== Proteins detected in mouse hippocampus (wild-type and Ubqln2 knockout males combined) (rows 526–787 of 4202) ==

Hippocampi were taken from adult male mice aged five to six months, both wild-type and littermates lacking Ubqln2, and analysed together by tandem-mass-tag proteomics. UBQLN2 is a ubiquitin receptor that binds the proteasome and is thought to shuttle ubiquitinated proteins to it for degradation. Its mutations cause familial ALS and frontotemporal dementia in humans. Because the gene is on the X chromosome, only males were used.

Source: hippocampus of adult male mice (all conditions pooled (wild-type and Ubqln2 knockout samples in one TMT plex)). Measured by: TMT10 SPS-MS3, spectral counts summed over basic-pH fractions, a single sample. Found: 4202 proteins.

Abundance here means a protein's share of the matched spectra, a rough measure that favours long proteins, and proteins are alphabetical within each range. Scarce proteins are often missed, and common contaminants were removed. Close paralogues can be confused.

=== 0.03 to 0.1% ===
Abi1; Abr; Acaca; Acap2; Acin1; Acsbg1; Acsl1; Acsl6; Adgrl3; Afg3l2; Ahcy; Aldh2; Aldh7a1; Ampd2; Ankfy1; Anxa5; Apoe; Appl1; Arcn1; Arfgef2; Arhgap23.
Arhgap35; Arhgap44; Arhgdia; Arhgef12; Arhgef17; Arpc1a; Asap2; Astn1; Atad3a; Atg2b; Atp1b2; Atp2b4; Atp5f1c; Atp6v1d; Atrx; Atxn2; Bag6; Bcas1; Bcas3; Begain; Blmh.
Bpnt1; Btbd8; Cacna1c; Cacna1e; Cacng8; Calr; Camkk1; Camsap1; Camsap3; Cars1; Ccar2; Cdc42bpa; Cdkl5; Chd4; Cisd1; Cit; Cnksr2; Cntnap2; Copa; Cotl1; Cpe.
Cracd; Csde1; Cse1l; Cttn; Cul2; Cul4b; Dars1; Dbnl; Dclk1; Dclk2; Dctn2; Ddah1; Ddx1; Ddx3y; Ddx46; Ddx5; Dgki; Dhx9; Dip2b; Dlat; Dlgap1.
Dlst; Dmxl1; Dnaja1; Dnm3; Dpysl5; Dsp; Efhd2; Eftud2; Eif4b; Eps15l1; Exoc2; Exoc5; Exoc7; FAM120A; Farsb; Flot1; Fmnl1; Fscn1; Gak; Ganab; Gapvd1.
Gart; Git1; Gmps; Gnai2; Gpd1l; Gpm6b; Gripap1; Gsk3b; Gspt1; Hadha; Hadhb; Hcfc1; Hip1; Hmox2; Hnrnph1; Hspg2; Iars2; Idh3g; Ilf3; Impa1; Inpp4a.
Inpp5f; Itgav; Itsn2; Kiaa0513; Kif3b; Kit; Klc1; Ktn1; L1cam; Lap3; Larp1; Lgi1; Limch1; Lonp1; Lrba; Maoa; Map2k1; Map7d1; Mapk8ip3; Mast4; Me3.
Mprip; Mthfd1; Myef2; Myh11; Naa15; Ncam2; Ndufs2; Ndufv2; Nipsnap1; Nrxn2; Nsfl1c; Nudc; Nwd2; Oga; Ogdhl; Ogt; Ola1; Opcml; Oplah; Pa2g4; Pacs1.
Pck2; Pex5l; Phf24; Phgdh; Pip5k1c; Pitpnm1; Pitpnm2; Pkp4; Plaa; Plcl1; Plcl2; Plekha5; Plppr4; Plxnb1; Ppa1; Ppid; Ppm1e; Ppp1r13b; Ppp1r7; Ppp2r5d; Ppp3cb.
Ppp6r2; Prdx1; Prdx5; Prkar1a; Psat1; Psd; Psip1; Psmd3; Ptk2; Ptpn23; Rab3gap2; Rabggta; Raph1; Rasal1; Rb1cc1; Rdx; Relch; Rnpep; Robo2; Rpl4; Rps3a.
Rufy3; Scai; Scrn1; Sec16a; Serbp1; Sf3a1; Sf3b3; Sgip1; Sh3gl1; Slc12a2; Snd1; Son; Sorbs1; Sorl1; Spag9; Sphkap; Srrt; Stmn1; Sv2b; Synrg; Tanc2.
Tbcd; Tex2; Tf; Tfrc; Thsd7a; Tjp2; Tnc; Tnrc6b; Top2b; Trappc8; Trim2; Trim32; Tsg101; Tufm; Ube2o; Ube2v1; Ube3a; Ubqln2; Uqcrfs1; Usp14; Usp15.
Usp24; Usp47; Usp5; Vcan; Vdac3; Vps8; Wasf1; Wdr48; Wnk1; Zfp638.